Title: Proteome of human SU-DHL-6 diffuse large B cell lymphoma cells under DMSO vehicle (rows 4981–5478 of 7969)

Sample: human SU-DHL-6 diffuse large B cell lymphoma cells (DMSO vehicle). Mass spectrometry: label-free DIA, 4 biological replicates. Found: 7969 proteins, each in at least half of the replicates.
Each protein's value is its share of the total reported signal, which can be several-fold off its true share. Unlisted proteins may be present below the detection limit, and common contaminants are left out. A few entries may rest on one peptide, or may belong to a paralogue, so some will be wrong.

gene name,name,share (ppm)
ZNHIT3,Zinc finger HIT domain-containing protein 3,9
ZNF143/ZNF76,Zinc finger protein 143,8.9
USP25,Ubiquitin carboxyl-terminal hydrolase 25,8.9
STRADA,STE20-related kinase adapter protein alpha,8.9
CBLB,E3 ubiquitin-protein ligase CBL-B,8.9
CYLD,Ubiquitin carboxyl-terminal hydrolase CYLD,8.9
ALKBH8,tRNA (carboxymethyluridine(34)-5-O)-methyltransferase ALKBH8,8.9
ZNF451,E3 SUMO-protein ligase ZNF451,8.9
HPS6,BLOC-2 complex member HPS6,8.9
TRIM11,E3 ubiquitin-protein ligase TRIM11,8.9
RSRC1,Serine/Arginine-related protein 53,8.9
MORC3,MORC family CW-type zinc finger protein 3,8.9
CEP44,Centrosomal protein of 44 kDa,8.9
KAT5,Histone acetyltransferase KAT5,8.9
TMEM258,Dolichyl-diphosphooligosaccharide--protein glycosyltransferase subunit TMEM258,8.9
CCDC88C,Protein Daple,8.9
NSD1,"Histone-lysine N-methyltransferase, H3 lysine-36 specific",8.9
MLYCD,"Malonyl-CoA decarboxylase, mitochondrial",8.9
WDCP,WD repeat and coiled-coil-containing protein,8.9
FBXO28,F-box only protein 28,8.9
PGGT1B,Geranylgeranyl transferase type-1 subunit beta,8.8
MYO19,Unconventional myosin-XIX,8.8
TSPAN13/TSPAN31,Tetraspanin-13,8.8
PRORP,Mitochondrial ribonuclease P catalytic subunit,8.8
BORCS5,BLOC-1-related complex subunit 5,8.8
MTRES1,Mitochondrial transcription rescue factor 1,8.8
NUDT4B/NUDT4,Diphosphoinositol polyphosphate phosphohydrolase NUDT4B,8.8
DHRS2,"Dehydrogenase/reductase SDR family member 2, mitochondrial",8.8
CPSF4,Cleavage and polyadenylation specificity factor subunit 4,8.8
GPR89A/GPR89B,Golgi pH regulator A,8.8
PHKA2,"Phosphorylase b kinase regulatory subunit alpha, liver isoform",8.8
Mgu,Uroporphyrinogen-III synthase,8.8
MYO1G,Unconventional myosin-Ig,8.8
TCF12,Transcription factor 12,8.7
SMIM8,Small integral membrane protein 8,8.7
TTYH2,Protein tweety homolog 2,8.7
COG3,Conserved oligomeric Golgi complex subunit 3,8.7
DMAC2L,"ATP synthase subunit s, mitochondrial",8.7
PITPNC1,Cytoplasmic phosphatidylinositol transfer protein 1,8.7
EYA3,Protein phosphatase EYA3,8.7
METTL26,Methyltransferase-like 26,8.7
APTX,Aprataxin,8.7
GCFC2,Intron Large complex component GCFC2,8.7
SLC33A1,Acetyl-coenzyme A transporter 1,8.7
ADNP2,Activity-dependent neuroprotector homeobox protein 2,8.7
SFXN4,Sideroflexin-4,8.7
VCPIP1,Deubiquitinating protein VCPIP1,8.7
GDE1,Glycerophosphodiester phosphodiesterase 1,8.7
SELENOS,Selenoprotein S,8.7
H6PD,GDH/6PGL endoplasmic bifunctional protein,8.6
AS3MT,Arsenite methyltransferase,8.6
ETV6,Transcription factor ETV6,8.6
TUBD1,Tubulin delta chain,8.6
ZNF639,Zinc finger protein 639,8.6
PPP6R2,Serine/threonine-protein phosphatase 6 regulatory subunit 2,8.6
RETREG2,Reticulophagy regulator 2,8.6
SLC27A4,Long-chain fatty acid transport protein 4,8.6
BAD,Bcl2-associated agonist of cell death,8.6
OSBPL3,Oxysterol-binding protein-related protein 3,8.6
ALDH1B1,"Aldehyde dehydrogenase X, mitochondrial",8.6
PLOD3,Multifunctional procollagen lysine hydroxylase and glycosyltransferase LH3,8.6
NBR1,Next to BRCA1 gene 1 protein,8.6
SELENOK,Selenoprotein K,8.6
PCIF1,mRNA (2'-O-methyladenosine-N(6)-)-methyltransferase,8.6
CD83,CD83 antigen,8.6
UBAC1,Ubiquitin-associated domain-containing protein 1,8.6
UBTD1,Ubiquitin domain-containing protein 1,8.6
CLEC2D,C-type lectin domain family 2 member D,8.6
PIK3C2B,Phosphatidylinositol 4-phosphate 3-kinase C2 domain-containing subunit beta,8.6
GOLT1B,Vesicle transport protein GOT1B,8.5
DCAF16,DDB1- and CUL4-associated factor 16,8.5
ZCCHC3,Zinc finger CCHC domain-containing protein 3,8.5
SFXN3,Sideroflexin-3,8.5
UCK1,Uridine-cytidine kinase 1,8.5
ZNF768,Zinc finger protein 768,8.5
STAG1,Cohesin subunit SA-1,8.5
FDX2,"Ferredoxin-2, mitochondrial",8.5
LDAF1,Lipid droplet assembly factor 1,8.5
TRMU,Mitochondrial tRNA-specific 2-thiouridylase 1,8.5
WDR62,WD repeat-containing protein 62,8.5
ARFIP2,Arfaptin-2,8.4
R3HDM1,R3H domain-containing protein 1,8.4
HEXA,Beta-hexosaminidase subunit alpha,8.4
CWC25,Pre-mRNA-splicing factor CWC25 homolog,8.4
BIN3,Bridging integrator 3,8.4
HBEGF,Proheparin-binding EGF-like growth factor,8.4
SMG8,Nonsense-mediated mRNA decay factor SMG8,8.4
EXTL2,Exostosin-like 2,8.4
PIMREG,Protein PIMREG,8.4
TGFBR1,TGF-beta receptor type-1,8.4
ATPAF2,ATP synthase mitochondrial F1 complex assembly factor 2,8.4
MDK,Midkine,8.4
NFKB2,Nuclear factor NF-kappa-B p100 subunit,8.4
SLC26A6,Solute carrier family 26 member 6,8.3
CRTC1,CREB-regulated transcription coactivator 1,8.3
MGA,MAX gene-associated protein,8.3
PAN3,PAN2-PAN3 deadenylation complex subunit PAN3,8.3
BRF1,Transcription factor IIIB 90 kDa subunit,8.3
RREB1,Ras-responsive element-binding protein 1,8.3
CCP110,Centriolar coiled-coil protein of 110 kDa,8.3
GALNS,N-acetylgalactosamine-6-sulfatase,8.3
IGSF3,Immunoglobulin superfamily member 3,8.3
TBC1D23,TBC1 domain family member 23,8.3
ATF7,Cyclic AMP-dependent transcription factor ATF-7,8.3
SREBF2,Sterol regulatory element-binding protein 2,8.3
SIRT3,"NAD-dependent protein deacetylase sirtuin-3, mitochondrial",8.3
DNTTIP1,Deoxynucleotidyltransferase terminal-interacting protein 1,8.3
AMD1,S-adenosylmethionine decarboxylase proenzyme,8.2
KANSL2,KAT8 regulatory NSL complex subunit 2,8.2
KANSL1,KAT8 regulatory NSL complex subunit 1,8.2
RWDD4,RWD domain-containing protein 4,8.2
KPNA7,Importin subunit alpha-8,8.2
LRRC8D,Volume-regulated anion channel subunit LRRC8D,8.2
ENY2,Transcription and mRNA export factor ENY2,8.2
MRPS10,Small ribosomal subunit protein uS10m,8.2
CLEC14A,C-type lectin domain family 14 member A,8.2
MIS18A,Protein Mis18-alpha,8.2
TMEM181,Transmembrane protein 181,8.2
MND1,Meiotic nuclear division protein 1 homolog,8.2
FOXP1,Forkhead box protein P1,8.2
DOP1B,Protein DOP1B,8.1
SPECC1L,Cytospin-A,8.1
FNDC3A,Fibronectin type-III domain-containing protein 3A,8.1
TAF10,Transcription initiation factor TFIID subunit 10,8.1
FBXO38,F-box only protein 38,8.1
GCSAM,Germinal center-associated signaling and motility protein,8.1
TOR3A,Torsin-3A,8.1
GON4L/YY1AP1,GON-4-like protein,8.1
ATG12,Ubiquitin-like protein ATG12,8.1
CTNNA1/CTNNA2,Catenin alpha-1,8.1
FBXL4,F-box/LRR-repeat protein 4,8.1
FBXO7,F-box only protein 7,8.1
IL1RAP,Interleukin-1 receptor accessory protein,8.1
ALG2,"Alpha-1,3/1,6-mannosyltransferase ALG2",8.1
HIRA,Protein HIRA,8.1
SPATS2,Spermatogenesis-associated serine-rich protein 2,8.1
ATP6V1F,V-type proton ATPase subunit F,8.1
NAGPA,N-acetylglucosamine-1-phosphodiester alpha-N-acetylglucosaminidase,8.1
TNRC6A/TNRC6C,Trinucleotide repeat-containing gene 6A protein,8.1
FBXO9,F-box only protein 9,8.1
PCCB,"Propionyl-CoA carboxylase beta chain, mitochondrial",8.1
FCHSD2,F-BAR and double SH3 domains protein 2,8.1
ESCO2,N-acetyltransferase ESCO2,8.1
KATNB1,Katanin p80 WD40 repeat-containing subunit B1,8.1
TRIP4,Activating signal cointegrator 1,8
TRIP11,Thyroid receptor-interacting protein 11,8
NME4,"Nucleoside diphosphate kinase, mitochondrial",8
FGFBP3,Fibroblast growth factor-binding protein 3,8
COG7,Conserved oligomeric Golgi complex subunit 7,8
GNB1L,Guanine nucleotide-binding protein subunit beta-like protein 1,8
EIF2AK4,eIF-2-alpha kinase GCN2,8
DPF1,Zinc finger protein neuro-d4,8
TIMM22,Mitochondrial import inner membrane translocase subunit Tim22,8
VMA12,Vacuolar ATPase assembly protein VMA12,8
EMB,Embigin,8
KLHL11,Kelch-like protein 11,8
RAB29,Ras-related protein Rab-7L1,8
PI4K2B,Phosphatidylinositol 4-kinase type 2-beta,8
CTU2,Cytoplasmic tRNA 2-thiolation protein 2,8
MED24,Mediator of RNA polymerase II transcription subunit 24,7.9
TMSB4X,Thymosin beta-4,7.9
FLCN,Folliculin,7.9
WIPI2,WD repeat domain phosphoinositide-interacting protein 2,7.9
ANKS1A,Ankyrin repeat and SAM domain-containing protein 1A,7.9
RPTOR,Regulatory-associated protein of mTOR,7.9
PHF12,PHD finger protein 12,7.9
TSPAN9,Tetraspanin-9,7.9
TSR2,Pre-rRNA-processing protein TSR2 homolog,7.9
PFDN4,Prefoldin subunit 4,7.9
CASK,Peripheral plasma membrane protein CASK,7.9
SPINT1,Kunitz-type protease inhibitor 1,7.9
NHEJ1,Non-homologous end-joining factor 1,7.9
EIF2AK3,Eukaryotic translation initiation factor 2-alpha kinase 3,7.9
UBE3C,Ubiquitin-protein ligase E3C,7.9
GIMAP2,GTPase IMAP family member 2,7.9
SETMAR,Histone-lysine N-methyltransferase SETMAR,7.9
ANAPC5,Anaphase-promoting complex subunit 5,7.9
YBEY,Endoribonuclease YbeY,7.9
LMTK2,Serine/threonine-protein kinase LMTK2,7.9
LRCH3/LRCH1,DISP complex protein LRCH3,7.9
CCNL1,Cyclin-L1,7.9
COX6A1,"Cytochrome c oxidase subunit 6A1, mitochondrial",7.8
MAN1B1,"Endoplasmic reticulum mannosyl-oligosaccharide 1,2-alpha-mannosidase",7.8
TADA1,Transcriptional adapter 1,7.8
DHRS11,Dehydrogenase/reductase SDR family member 11,7.8
CDC37L1,Hsp90 co-chaperone Cdc37-like 1,7.8
DAG1,Dystroglycan 1,7.8
H2BC18/H2BC9,Histone H2B type 2-F,7.8
CCNT2,Cyclin-T2,7.8
TIMM17B,Mitochondrial import inner membrane translocase subunit Tim17-B,7.8
VHL,von Hippel-Lindau disease tumor suppressor,7.8
CDC7,Cell division cycle 7-related protein kinase,7.8
PJA2,E3 ubiquitin-protein ligase Praja-2,7.8
POLG,DNA polymerase subunit gamma-1,7.8
DPH2,2-(3-amino-3-carboxypropyl)histidine synthase subunit 2,7.8
ZNF346,Zinc finger protein 346,7.8
POLR3F,DNA-directed RNA polymerase III subunit RPC6,7.8
PAK1/PAK3,Serine/threonine-protein kinase PAK 1,7.8
ZDHHC17,Palmitoyltransferase ZDHHC17,7.8
ZDHHC5,Palmitoyltransferase ZDHHC5,7.7
GOLM2,Protein GOLM2,7.7
SLC16A10,Monocarboxylate transporter 10,7.7
TMEM160,Transmembrane protein 160,7.7
MARCHF9,E3 ubiquitin-protein ligase MARCHF9,7.7
NFXL1,NF-X1-type zinc finger protein NFXL1,7.7
TUBAL3,Tubulin alpha chain-like 3,7.7
SIRT1,NAD-dependent protein deacetylase sirtuin-1,7.7
ASAP1,"Arf-GAP with SH3 domain, ANK repeat and PH domain-containing protein 1",7.7
IBTK,Inhibitor of Bruton tyrosine kinase,7.7
CHST2,Carbohydrate sulfotransferase 2,7.7
PARD6A,Partitioning defective 6 homolog alpha,7.7
ZNF592,Zinc finger protein 592,7.7
N4BP1,NEDD4-binding protein 1,7.7
AAK1,AP2-associated protein kinase 1,7.7
ZNF593,Zinc finger protein 593,7.7
SEPHS2,"Selenide, water dikinase 2",7.7
ISCA1,"Iron-sulfur cluster assembly 1 homolog, mitochondrial",7.7
ATP11B,Phospholipid-transporting ATPase IF,7.6
MORC2,ATPase MORC2,7.6
RBM23,Probable RNA-binding protein 23,7.6
TBL1Y,F-box-like/WD repeat-containing protein TBL1Y,7.6
AURKAIP1,Small ribosomal subunit protein mS38,7.6
TRMT10A,tRNA methyltransferase 10 homolog A,7.6
WDR81,WD repeat-containing protein 81,7.6
TBXA2R,Thromboxane A2 receptor,7.6
DDN,Dendrin,7.6
ANO6,Anoctamin-6,7.6
RIOK3,Serine/threonine-protein kinase RIO3,7.6
TCAF1,TRPM8 channel-associated factor 1,7.6
PPM1E,Protein phosphatase 1E,7.6
NTHL1,Endonuclease III-like protein 1,7.6
RPUSD4,"Pseudouridylate synthase RPUSD4, mitochondrial",7.6
MCM10,Protein MCM10 homolog,7.6
MED11,Mediator of RNA polymerase II transcription subunit 11,7.6
DUXA/DUX4L9/DUX4,Double homeobox protein A,7.6
CNOT8,CCR4-NOT transcription complex subunit 8,7.6
FITM2,Acyl-coenzyme A diphosphatase FITM2,7.6
DOT1L,"Histone-lysine N-methyltransferase, H3 lysine-79 specific",7.6
GLIPR2,Golgi-associated plant pathogenesis-related protein 1,7.6
WASHC3,WASH complex subunit 3,7.6
ZNF460,Zinc finger protein 460,7.6
POMK,Protein O-mannose kinase,7.6
GHDC,GH3 domain-containing protein,7.6
USP37,Ubiquitin carboxyl-terminal hydrolase 37,7.5
BNIP3L,BCL2/adenovirus E1B 19 kDa protein-interacting protein 3-like,7.5
CTU1,Cytoplasmic tRNA 2-thiolation protein 1,7.5
PHYHD1,Phytanoyl-CoA dioxygenase domain-containing protein 1,7.5
LPIN2,Phosphatidate phosphatase LPIN2,7.5
CENPK,Centromere protein K,7.5
ZNF629,Zinc finger protein 629,7.5
UBR1,E3 ubiquitin-protein ligase UBR1,7.5
ICMT,Protein-S-isoprenylcysteine O-methyltransferase,7.5
FAM133B/FAM133A,Protein FAM133B,7.5
SPG7,Mitochondrial inner membrane m-AAA protease component paraplegin,7.5
GALT,Galactose-1-phosphate uridylyltransferase,7.5
MTIF3,"Translation initiation factor IF-3, mitochondrial",7.5
PIAS2/PIAS1,E3 SUMO-protein ligase PIAS2,7.5
RNASEH1,Ribonuclease H1,7.5
AVL9,Late secretory pathway protein AVL9 homolog,7.5
DUS1L,tRNA-dihydrouridine(16/17) synthase [NAD(P)(+)]-like,7.5
NACA4P,Putative nascent polypeptide-associated complex subunit alpha-like protein,7.5
ZNHIT2,Zinc finger HIT domain-containing protein 2,7.5
TNFAIP8L2,Tumor necrosis factor alpha-induced protein 8-like protein 2,7.4
GPAT3,Glycerol-3-phosphate acyltransferase 3,7.4
KBTBD2,Kelch repeat and BTB domain-containing protein 2,7.4
COL2A1,Collagen alpha-1(II) chain,7.4
MFSD1,Lysosomal dipeptide transporter MFSD1,7.4
MRPL10,Large ribosomal subunit protein uL10m,7.4
FAM76A,Protein FAM76A,7.4
PRR11,Proline-rich protein 11,7.4
NDRG1,Protein NDRG1,7.4
MIER3,Mesoderm induction early response protein 3,7.4
MIER1,Mesoderm induction early response protein 1,7.4
SLC9A6,Sodium/hydrogen exchanger 6,7.4
TMX4,Thioredoxin-related transmembrane protein 4,7.4
PALD1,Paladin,7.4
HYCC1,Hyccin,7.4
CFAP418,Cilia- and flagella-associated protein 418,7.4
PHC2,Polyhomeotic-like protein 2,7.4
SCRN2,Secernin-2,7.4
RIC8B,Chaperone Ric-8B,7.4
TBC1D1,TBC1 domain family member 1,7.4
IFNAR1,Interferon alpha/beta receptor 1,7.4
CLYBL,"Citramalyl-CoA lyase, mitochondrial",7.4
ADARB1,Double-stranded RNA-specific editase 1,7.4
LENG1,Leukocyte receptor cluster member 1,7.4
ATP11C,Phospholipid-transporting ATPase IG,7.4
HMCES,Abasic site processing protein HMCES,7.4
FBXO45,F-box/SPRY domain-containing protein 1,7.4
B4GAT1,"Beta-1,4-glucuronyltransferase 1",7.4
ATP8B2,Phospholipid-transporting ATPase ID,7.4
ZNF264,Zinc finger protein 264,7.4
ATP7A,Copper-transporting ATPase 1,7.4
ASDURF,ASNSD1 upstream open reading frame protein,7.4
SLC7A6,Y+L amino acid transporter 2,7.3
RBKS,Ribokinase,7.3
SSH2,Protein phosphatase Slingshot homolog 2,7.3
MARF1,Meiosis regulator and mRNA stability factor 1,7.3
DDHD1,Phospholipase DDHD1,7.3
XIAP,E3 ubiquitin-protein ligase XIAP,7.3
RAD51,DNA repair protein RAD51 homolog 1,7.3
NDUFAF1,"Complex I intermediate-associated protein 30, mitochondrial",7.3
RCCD1,RCC1 domain-containing protein 1,7.3
TRAF3,TNF receptor-associated factor 3,7.3
TARBP1,tRNA (guanosine(18)-2'-O)-methyltransferase TARBP1,7.3
EPHX1,Epoxide hydrolase 1,7.3
ULK3,Serine/threonine-protein kinase ULK3,7.3
NHLRC3,NHL repeat-containing protein 3,7.3
NXT1,NTF2-related export protein 1,7.3
INPP5K,Inositol polyphosphate 5-phosphatase K,7.3
POC1A,POC1 centriolar protein homolog A,7.3
TMEM65,Transmembrane protein 65,7.3
PDSS1,All trans-polyprenyl-diphosphate synthase PDSS1,7.3
ZNF581,Zinc finger protein 581,7.3
OR4K3,Olfactory receptor 4K3,7.2
PKN3,Serine/threonine-protein kinase N3,7.2
CIRBP-AS1,Putative uncharacterized protein CIRBP-AS1,7.2
KIF13B,Kinesin-like protein KIF13B,7.2
ZFYVE19,Abscission/NoCut checkpoint regulator,7.2
PTPRE,Receptor-type tyrosine-protein phosphatase epsilon,7.2
RAD9A,Cell cycle checkpoint control protein RAD9A,7.2
ANKRD27,Ankyrin repeat domain-containing protein 27,7.2
EMC10,ER membrane protein complex subunit 10,7.2
NTAN1,Protein N-terminal asparagine amidohydrolase,7.2
PRMT9,Protein arginine N-methyltransferase 9,7.2
ZBTB40,Zinc finger and BTB domain-containing protein 40,7.2
ABHD13,Protein ABHD13,7.2
RB1CC1,RB1-inducible coiled-coil protein 1,7.2
STK3,Serine/threonine-protein kinase 3,7.2
TBC1D10C,Carabin,7.2
SQOR,"Sulfide:quinone oxidoreductase, mitochondrial",7.2
TFDP1,Transcription factor Dp-1,7.2
RHOC,Rho-related GTP-binding protein RhoC,7.2
FYCO1,FYVE and coiled-coil domain-containing protein 1,7.2
Q6ZSR9,Uncharacterized protein FLJ45252,7.2
MAPK13,Mitogen-activated protein kinase 13,7.2
KBTBD8,Kelch repeat and BTB domain-containing protein 8,7.1
TAX1BP3,Tax1-binding protein 3,7.1
HPDL,4-hydroxyphenylpyruvate dioxygenase-like protein,7.1
TRIP6,Thyroid receptor-interacting protein 6,7.1
TRIOBP,TRIO and F-actin-binding protein,7.1
PPOX,Protoporphyrinogen oxidase,7.1
RNF130,E3 ubiquitin-protein ligase RNF130,7.1
TNFAIP8,Tumor necrosis factor alpha-induced protein 8,7.1
MTRF1,"Peptide chain release factor 1, mitochondrial",7.1
INTS12,Integrator complex subunit 12,7.1
NT5C3B,7-methylguanosine phosphate-specific 5'-nucleotidase,7.1
LIMS1,LIM and senescent cell antigen-like-containing domain protein 1,7.1
LRCH4,Leucine-rich repeat and calponin homology domain-containing protein 4,7.1
RGN,Regucalcin,7.1
RAD54L2,Helicase ARIP4,7.1
OIP5,Protein Mis18-beta,7.1
USP20,Ubiquitin carboxyl-terminal hydrolase 20,7
PGS1,"CDP-diacylglycerol--glycerol-3-phosphate 3-phosphatidyltransferase, mitochondrial",7
CTH,Cystathionine gamma-lyase,7
SLC25A17,Peroxisomal membrane protein PMP34,7
PCCA,"Propionyl-CoA carboxylase alpha chain, mitochondrial",7
RILPL2,RILP-like protein 2,7
NAV1,Neuron navigator 1,7
BMPR2,Bone morphogenetic protein receptor type-2,7
RBCK1,RanBP-type and C3HC4-type zinc finger-containing protein 1,7
MASTL,Serine/threonine-protein kinase greatwall,7
COQ8A,"Atypical kinase COQ8A, mitochondrial",7
MKRN2,E3 ubiquitin-protein ligase makorin-2,7
INPP4A,Inositol polyphosphate-4-phosphatase type I A,7
COX16,"Cytochrome c oxidase assembly protein COX16 homolog, mitochondrial",7
WIPI1,WD repeat domain phosphoinositide-interacting protein 1,7
STAM,Signal transducing adapter molecule 1,7
RNF141,RING finger protein 141,7
DNAJC1,DnaJ homolog subfamily C member 1,7
DNAJB14,DnaJ homolog subfamily B member 14,7
BBX,HMG box transcription factor BBX,7
SLC35D1,Nucleotide sugar transporter SLC35D1,7
GABPB2,GA-binding protein subunit beta-2,7
TRIM4,E3 ubiquitin-protein ligase TRIM4,7
RNFT1,E3 ubiquitin-protein ligase RNFT1,6.9
COTL1,Coactosin-like protein,6.9
SDHC,"Succinate dehydrogenase cytochrome b560 subunit, mitochondrial",6.9
BCS1L,Mitochondrial chaperone BCS1,6.9
PCDHB2,Protocadherin beta-2,6.9
DENND3,DENN domain-containing protein 3,6.9
SRC/YES1,Proto-oncogene tyrosine-protein kinase Src,6.9
PTRH1,Peptidyl-tRNA hydrolase,6.9
TRPM7,Transient receptor potential cation channel subfamily M member 7,6.9
TAOK2,Serine/threonine-protein kinase TAO2,6.9
CSNK1E,Casein kinase I isoform epsilon,6.9
MFSD14B,Hippocampus abundant transcript-like protein 1,6.9
DHTKD1,2-oxoadipate dehydrogenase complex component E1,6.9
TFEB/MITF,Transcription factor EB,6.9
USP34,Ubiquitin carboxyl-terminal hydrolase 34,6.9
EFCAB5,EF-hand calcium-binding domain-containing protein 5,6.9
JUND/JUNB/JUN,Transcription factor JunD,6.9
LACTB,"Serine beta-lactamase-like protein LACTB, mitochondrial",6.9
MRPL32,Large ribosomal subunit protein bL32m,6.9
CKAP2L,Cytoskeleton-associated protein 2-like,6.9
MTA3,Metastasis-associated protein MTA3,6.9
RAB3C,Ras-related protein Rab-3C,6.9
SCARF1,Scavenger receptor class F member 1,6.9
DUSP7,Dual specificity protein phosphatase 7,6.9
PDSS2,All trans-polyprenyl-diphosphate synthase PDSS2,6.9
ABCB8,Mitochondrial potassium channel ATP-binding subunit,6.9
ISCA2,"Iron-sulfur cluster assembly 2 homolog, mitochondrial",6.8
ZNF740,Zinc finger protein 740,6.8
SCFD2,Sec1 family domain-containing protein 2,6.8
CNEP1R1,Nuclear envelope phosphatase-regulatory subunit 1,6.8
NLRP1,"NACHT, LRR and PYD domains-containing protein 1",6.8
PARL,"Presenilin-associated rhomboid-like protein, mitochondrial",6.8
GAB1,GRB2-associated-binding protein 1,6.8
PPIP5K1,Inositol hexakisphosphate and diphosphoinositol-pentakisphosphate kinase 1,6.8
PEX1,Peroxisomal ATPase PEX1,6.8
CYTH1/CYTH2/CYTH3,Cytohesin-1,6.8
ARID1B,AT-rich interactive domain-containing protein 1B,6.8
NAB2,NGFI-A-binding protein 2,6.8
HLA-DMB,"HLA class II histocompatibility antigen, DM beta chain",6.8
DICER1,Endoribonuclease Dicer,6.8
PARG,Poly(ADP-ribose) glycohydrolase,6.8
VMA21,Vacuolar ATPase assembly integral membrane protein VMA21,6.8
CLCC1,Chloride channel CLIC-like protein 1,6.8
TAF2,Transcription initiation factor TFIID subunit 2,6.8
FGD3,"FYVE, RhoGEF and PH domain-containing protein 3",6.8
NMNAT1,Nicotinamide/nicotinic acid mononucleotide adenylyltransferase 1,6.7
ATP2C1,Calcium-transporting ATPase type 2C member 1,6.7
LCLAT1,Lysocardiolipin acyltransferase 1,6.7
SMG1,Serine/threonine-protein kinase SMG1,6.7
PPP1R13L,RelA-associated inhibitor,6.7
KDM4A,Lysine-specific demethylase 4A,6.7
PHKG2,"Phosphorylase b kinase gamma catalytic chain, liver/testis isoform",6.7
TMED8,Protein TMED8,6.7
GNPDA2,Glucosamine-6-phosphate deaminase 2,6.7
TJAP1,Tight junction-associated protein 1,6.7
TIAM1,Rho guanine nucleotide exchange factor TIAM1,6.7
UPF3A,Regulator of nonsense transcripts 3A,6.7
CLK1,Dual specificity protein kinase CLK1,6.7
SIGMAR1,Sigma non-opioid intracellular receptor 1,6.7
HPF1,Histone PARylation factor 1,6.7
GPSM1,G-protein-signaling modulator 1,6.7
MYBL2/MYB/MYBL1,Myb-related protein B,6.7
PRRC2B,Protein PRRC2B,6.7
NFX1,Transcriptional repressor NF-X1,6.7
CENPH,Centromere protein H,6.6
RAB11A,Ras-related protein Rab-11A,6.6
GRAMD1A,Protein Aster-A,6.6
TTC39C,Tetratricopeptide repeat protein 39C,6.6
SLC35F2,Solute carrier family 35 member F2,6.6
BLK,Tyrosine-protein kinase Blk,6.6
PDRG1,p53 and DNA damage-regulated protein 1,6.6
POGLUT2,Protein O-glucosyltransferase 2,6.6
CETN3,Centrin-3,6.6
PRDM15,PR domain zinc finger protein 15,6.6
DPY19L3,Protein C-mannosyl-transferase DPY19L3,6.6
KLHL7,Kelch-like protein 7,6.6
RANBP10,Ran-binding protein 10,6.6
MTG1,Mitochondrial ribosome-associated GTPase 1,6.6
MFN1,Mitofusin-1,6.6
PROSER1,Proline and serine-rich protein 1,6.6
ACBD5,Acyl-CoA-binding domain-containing protein 5,6.6
UNC119B/UNC119,Protein unc-119 homolog B,6.6
PSRC1,Proline/serine-rich coiled-coil protein 1,6.6
INTS15,Integrator complex subunit 15,6.6
AP1S2,AP-1 complex subunit sigma-2,6.6
CDCA3,Cell division cycle-associated protein 3,6.6
SH3BP5L,SH3 domain-binding protein 5-like,6.6
PTGR3,Prostaglandin reductase 3,6.5
NARF,Nuclear prelamin A recognition factor,6.5
WDR7,WD repeat-containing protein 7,6.5
DVL3,Segment polarity protein dishevelled homolog DVL-3,6.5
CTDSP1,Carboxy-terminal domain RNA polymerase II polypeptide A small phosphatase 1,6.5
WDR13,WD repeat-containing protein 13,6.5
MSMO1,Methylsterol monooxygenase 1,6.5
TAPBPL,Tapasin-related protein,6.5
NT5C,"5'(3')-deoxyribonucleotidase, cytosolic type",6.5
NRBF2,Nuclear receptor-binding factor 2,6.5
FAN1,Fanconi-associated nuclease 1,6.5
MGAT1,"Alpha-1,3-mannosyl-glycoprotein 2-beta-N-acetylglucosaminyltransferase",6.5
CFAP410,Cilia- and flagella-associated protein 410,6.5
HPS3,BLOC-2 complex member HPS3,6.5
PRR3,Proline-rich protein 3,6.5
DENND1C,DENN domain-containing protein 1C,6.4
ATG16L1,Autophagy-related protein 16-1,6.4
MACO1,Macoilin,6.4
ARVCF,Splicing regulator ARVCF,6.4
POLR3K,DNA-directed RNA polymerase III subunit RPC10,6.4
SLC30A5,Proton-coupled zinc antiporter SLC30A5,6.4
CARMIL2,"Capping protein, Arp2/3 and myosin-I linker protein 2",6.4
ACTMAP,Actin maturation protease,6.4
TP53BP2,Apoptosis-stimulating of p53 protein 2,6.4
WRAP53,Telomerase Cajal body protein 1,6.4
SFXN5,Sideroflexin-5,6.4
MVB12A,Multivesicular body subunit 12A,6.4
CROCC,Rootletin,6.4
GZF1,GDNF-inducible zinc finger protein 1,6.4
MCL1,Induced myeloid leukemia cell differentiation protein Mcl-1,6.4
PEX26,Peroxisome assembly protein 26,6.4
HRAS,GTPase HRas,6.4
MNT,Max-binding protein MNT,6.4
DNAAF2,Protein kintoun,6.4
PRPF18,Pre-mRNA-splicing factor 18,6.4
XYLB,Xylulose kinase,6.4